== KRT20 – Keratin, type I cytoskeletal 20, Homo sapiens [P35900] ==

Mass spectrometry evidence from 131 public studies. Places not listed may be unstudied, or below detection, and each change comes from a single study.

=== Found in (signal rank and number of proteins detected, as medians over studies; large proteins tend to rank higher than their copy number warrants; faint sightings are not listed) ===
- small intestine epithelium | no. 4 of 890 (1 study)
- colon goblet cells | no. 14 of 6800 (1 study)
- ileal surface epithelium | no. 6 of 1100 (1 study)
- jejunal enterocytes | no. 19 of 6200 (1 study)
- ileum | no. 15 of 3500 (1 study)
- intestinal organoid monolayers (Homo sapiens with microbial community) | no. 27 of 6300 (1 study)
- ascending colon | no. 18 of 2300 (1 study)
- jejunal mucosa | no. 31 of 6400 (1 study)
- LS1034 cells | no. 35 of 7900 (1 study)
- terminal ileum | no. 17 of 1500 (1 study)
- transplanted colon organoids | no. 37 of 4700 (1 study)
- proximal colon | no. 28 of 1600 (1 study)
- duodenum | no. 34 of 1300 (2 studies, 30 to 37)
- distal colon | no. 40 of 1600 (1 study)
- NCM460 cells | no. 39 of 1300 (1 study)
- colon mucosa | no. 69 of 3700 (4 studies, 25 to 110)
- colorectal adenoma | no. 90 of 5200 (2 studies, 78 to 100)
- colon organoids | no. 81 of 3300 (3 studies, 74 to 84)
- colon | no. 90 of 3500 (8 studies, middle half 60 to 320)
- WaGa cells (Homo sapiens with Merkel cell polyomavirus) | no. 160 of 4200 (1 study)
- GP2d cells | no. 210 of 6200 (1 study)
- urinary bladder | no. 110 of 1600 (1 study)
- HT-29 cells | no. 230 of 6800 (5 studies, 15 to 1900)
- jejunum | no. 37 of 160 (1 study)
- HCCLM3 cells | no. 230 of 5800 (1 study)
- HPAF-II cells | no. 190 of 3800 (2 studies, 12 to 370)
- rectal cancer | no. 200 of 4000 (1 study)
- SW1463 cells | no. 320 of 8600 (1 study)
- EGI-1 cells | no. 270 of 5800 (1 study)
- PeTa cells | no. 240 of 3700 (1 study)
- gastric cancer cell lines | no. 360 of 7500 (1 study)
- colorectal tumor | no. 280 of 4000 (5 studies, 190 to 830)
- intestine | no. 210 of 2200 (1 study)
- patient-derived tumoroids | no. 390 of 6600 (1 study)
- hair shaft | no. 100 of 440 (1 study)
- colorectal cancer organoids | no. 370 of 4600 (4 studies, 34 to 980)
- pancreatic β-like cell spheroids | no. 260 of 2400 (1 study)
- lung tumor | no. 460 of 6800 (2 studies, 140 to 770)
- gastric tumor tissue | no. 220 of 1500 (1 study)
- liver metastasis | no. 480 of 7000 (1 study)
- intestinal epithelial cell monolayers | no. 510 of 5500 (1 study)
- MKL-1 cells (Homo sapiens with Merkel cell polyomavirus) | no. 440 of 3900 (1 study)
- prostate cancer organoids | no. 600 of 7100 (1 study)
- enteroids | no. 680 of 6300 (1 study)
- prostate | no. 590 of 4700 (2 studies, 280 to 910)
- esophagus | no. 700 of 5800 (3 studies, 260 to 1100)
- tonsil | no. 440 of 2200 (1 study)
- H441 cells | no. 830 of 7600 (1 study)
- 3D intestinal model (Homo sapiens with Entamoeba histolytica) | no. 370 of 1200 (1 study)
- pancreatic stellate cells | no. 750 of 4200 (1 study)
- jejunal enteroids | no. 1000 of 6700 (1 study)
- DLD-1 cells | no. 890 of 3800 (3 studies, 270 to 4300)
- SiHa cells | no. 610 of 1400 (1 study)
- feces | no. 400 of 610 (1 study)
- 3D intestinal model | no. 570 of 1100 (1 study)
- choroid plexus organoids | no. 1400 of 6300 (1 study)
- B-ALL cells | no. 790 of 1800 (1 study)
- pancreatic duct-like organoids | no. 1400 of 5200 (2 studies, 580 to 2300)
- colon submucosa/wall | no. 1100 of 3000 (1 study)
- chorionic villi | no. 850 of 1500 (1 study)
- skull bone marrow | no. 1500 of 4300 (1 study)
- Merkel cell carcinoma xenograft tumor (Homo sapiens with Mus musculus) | no. 2300 of 11000 (1 study)
- iPSC-derived neural stem cells | no. 880 of 1500 (1 study)
- Caco-2 cells (Homo sapiens with Severe acute respiratory syndrome coronavirus 2) | no. 1700 of 5100 (2 studies, 99 to 3300)
- appendix | no. 1100 of 2000 (1 study)
- iPSC-derived neural stem cells (Homo sapiens with Zika virus) | no. 920 of 1500 (1 study)
- iPSC-derived macrophages | no. 1600 of 3700 (1 study)
- skull | no. 1900 of 5100 (1 study)
- iPSC-derived neural stem cells (Homo sapiens with Dengue virus) | no. 1000 of 1500 (1 study)
- breast tumor | no. 1500 of 3000 (2 studies, 500 to 2400)
- MCF-7 cells | no. 2200 of 5400 (5 studies, 1000 to 5900)
- Hs 578T cells | no. 2300 of 5500 (1 study)
- iPSC-derived cardioids | no. 2200 of 4600 (1 study)
- KM12 cells | no. 2600 of 5500 (2 studies, 2400 to 2700)
- metastatic pancreatic ductal adenocarcinoma tumor | no. 3100 of 7000 (1 study)
- SW480 cells | no. 3400 of 7800 (2 studies, 1300 to 5500)
- pancreatic stroma | no. 2900 of 5300 (1 study)
- Caco-2 cells | no. 2500 of 4000 (2 studies, 1600 to 3400)
- A549 cells (Homo sapiens with Influenza A virus) | no. 3800 of 8800 (2 studies, 1800 to 5800)
- LM3 cells | no. 3000 of 5300 (1 study)
- KM12C cells | no. 3500 of 6800 (1 study)
- LS180 cells | no. 4500 of 11000 (1 study)
- A549 cells | no. 3900 of 7900 (3 studies, 3500 to 5300)
- melanoma | no. 4100 of 7300 (1 study)
- cerebral organoids | no. 3700 of 5400 (1 study)
- Ewing sarcoma cells | no. 4900 of 7300 (1 study)
- HCT116 cells | no. 4800 of 7000 (2 studies, 4000 to 5700)
- cultured cancer cells | no. 5700 of 8300 (1 study)

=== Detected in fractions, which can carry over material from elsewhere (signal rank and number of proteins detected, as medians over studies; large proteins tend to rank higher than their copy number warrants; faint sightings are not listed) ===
- gastric mucus, mucus | no. 69 of 970 (1 study)
- LS1034 cells, culture medium | no. 350 of 5700 (1 study)
- MHCC97L cells, culture medium | no. 200 of 1100 (1 study)
- colorectal cancer cell lines, culture medium | no. 410 of 4100 (1 study)
- MHCC97L cells, extracellular vesicles | no. 320 of 1500 (1 study)
- stomach, ultrafiltrate below 10 kDa | no. 450 of 1700 (1 study)
- appendix, lysosome-enriched fraction | no. 610 of 2100 (1 study)

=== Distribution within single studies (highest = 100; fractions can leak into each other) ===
- HT-29 cells 100, RKO cells 5, induced pluripotent stem cells 4
- Caco-2 cells membranes 100
- PLC/PRF/5 cells 100, HuH-1 cells 45, HLF cells 8, PH5CH hepatocytes 3
- PLC/PRF/5 cells 100, HuH-1 cells 45, HLF cells 8, PH5CH cells 3, down to PH5CH-LTm cells 1
- terminal ileum 100, proximal colon 51, distal colon 36

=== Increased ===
- differentiated epithelial cells of human colon organoids grown in vitro vs stem cells of human colon organoids grown in vitro | differentiated cells vs stem cells | 5.5-fold (n=3)
- goblet cells of human colon organoids grown in vitro vs stem cells of human colon organoids grown in vitro | goblet cells vs stem cells | 2.7-fold (n=3)
- colorectal cancer patient-derived organoid cells expanded in culture | interferon gamma (600 ng/ml, 48 h) vs DMSO vehicle control | 1.8-fold (n=3)
- conditioned medium of human DiFi colorectal cancer cells | 3D bioreactor vs 2D plate culture, exomeres | 6.2-fold (n=3)
- conditioned medium of human DiFi colorectal cancer cells | 3D bioreactor vs 2D plate culture, supermeres | 3.7-fold (n=3)
- esophageal biopsies from humans | Barrett's esophagus vs normal esophagus | 9.3-fold (n=5)
- human Huh7 cells | 10 µM DUBTAC A1 (48 h) vs DMSO | 1.6-fold (n=3)
- human jejunal enteroids derived from adult stem cells | basal-out suspension culture vs Matrigel culture, both in differentiation medium for 6 days | 13-fold (n=4)
- human jejunal enteroids derived from adult stem cells | apical-out suspension culture vs Matrigel culture, both in differentiation medium for 6 days | 20-fold (n=4)
- human LNCaP cells | compound T (48 h) vs DMSO | 1.7-fold (n=3)
- human MCF-7 breast cancer cells FACS-sorted from 3D spheroids | co-culture with neural progenitor cells vs spheroids alone | 1.4-fold (n=4)
- pancreatic cells differentiated in vitro from human embryonic stem cell line HUES8 | day 59 duct-like organoids vs day 13 pancreatic progenitors | 6.3-fold (n=3)
- human PC3 prostate cancer cells vs human RWPE-1 benign prostate epithelial cells | PC3 prostate cancer cells vs benign RWPE-1 cells, both in MEM | quantified only in PC3 (n=3)
- human SW1222 colorectal cancer cells | hypoxia vs normoxia, both at pH 6.4 | 1.7-fold (n=3)
- human SW1222 colorectal cancer cells | acidic pH 6.4 vs pH 7.4, both in hypoxia | 1.7-fold (n=3)
- human UOK257 renal carcinoma cells | FLCN-deficient vs FLCN-reconstituted | 2.9-fold (n=2)

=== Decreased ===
- ascending colon biopsies from pediatric patients | Crohn's disease affected area vs control | 1.5-fold (n=32)
- ascending colon biopsies from pediatric patients | ulcerative colitis affected area vs control | 1.8-fold (n=30)
- human Calu-3 lung adenocarcinoma cells | ancestral SARS-CoV-2 (7 days) vs UV-inactivated ancestral virus | 1.5-fold (n=3)
- human Calu-3 lung adenocarcinoma cells | ancestral SARS-CoV-2 (7 days) vs not infected | 1.6-fold (n=3)
- human Calu-3 lung adenocarcinoma cells | alpha variant SARS-CoV-2 (7 days) vs not infected | 1.6-fold (n=3)
- extracellular vesicles isolated from the interstitium of human colon tissue | colon tumour vs non-tumour mucosa | 8.6-fold (n=10)
- formalin-fixed paraffin-embedded tissue from colorectal cancer patients | primary colorectal cancer tumour vs normal colon tissue | 1.7-fold (n=16)
- colorectal carcinoma tissue vs colorectal adenoma tissue | colorectal cancer vs adenoma | 1.6-fold (n=30)
- human HCT116 colorectal cancer cells | BRG1 knockout after 8 months vs early time point | 1.8-fold (n=2)
- ileal biopsies from patients with Crohn's disease | ulcer edge vs paired non-involved tissue | 1.5-fold (n=8)
- human MKL-1 Merkel cell carcinoma cells | TA shRNA knockdown vs wild type (10 days) | 2-fold (n=3)

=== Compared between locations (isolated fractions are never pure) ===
- conditioned medium of human DiFi colorectal cancer cells | supermeres vs extracellular vesicle pellet, 2D culture | 7.4-fold higher (n=3)
- conditioned medium of human DiFi colorectal cancer cells | supermeres vs extracellular vesicle pellet, 3D culture | 5.2-fold higher (n=3)
- Homo sapiens | HT-29 cells vs iPSCs | 22-fold higher (n=3)
- Homo sapiens | MCF-7 vs HEK293 cells | 58-fold higher (n=3)
- Homo sapiens | skull vs pelvis | 2.7-fold higher (n=15)
- Homo sapiens | skull vs vertebra | 3.7-fold higher (n=15)

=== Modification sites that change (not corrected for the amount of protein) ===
- S11 phosphorylation (P35900): human OVCAR5 ovarian cancer cells | cisplatin for 24 h vs untreated, V5-CT45 cells | 2-fold lower (n=4)
- S13 phosphorylation (P35900): human HCT116 cells | Salmonella infection (30 min) vs uninfected | 1.8-fold higher (n=3)
- S13 phosphorylation (P35900): human HCT116 cells | Salmonella infection (2 h) vs uninfected | 2.6-fold higher (n=3)
- S13 phosphorylation (P35900): human OVCAR5 ovarian cancer cells | cisplatin for 24 h vs untreated, V5-CT45 cells | 3-fold lower (n=4)
- S293 phosphorylation (P35900): human DLD-1 cells | 10% serum (10 min) vs untreated | 35-fold lower (n=4)